Zinc finger protein 428 (Zfp428) in Rattus norvegicus

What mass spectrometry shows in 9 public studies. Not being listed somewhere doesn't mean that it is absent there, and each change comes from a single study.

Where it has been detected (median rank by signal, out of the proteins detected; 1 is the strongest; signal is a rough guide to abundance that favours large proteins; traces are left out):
• PC12 cells  #1300 of 3900 (1 study)
• cortical neurons  #1400 of 3300 (2 studies, 1000 to 1900)
• heart primordium  #2400 of 7200 (1 study)
• primitive heart tube  #2500 of 7100 (1 study)
• cultured neuronal cells  #2400 of 6300 (1 study)
• testis  #2700 of 5600 (1 study)
• hippocampus  #4200 of 6800 (2 studies, 2800 to 5700)

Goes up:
• 3D spheroid culture vs 2D monolayer culture, in primary cells from DMBA-induced mammary tumours of female Wistar rats, expanded in culture: 1.6× (n=5)

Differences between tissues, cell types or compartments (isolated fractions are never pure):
• testis vs kidney, in Rattus norvegicus: 19× higher (n=4)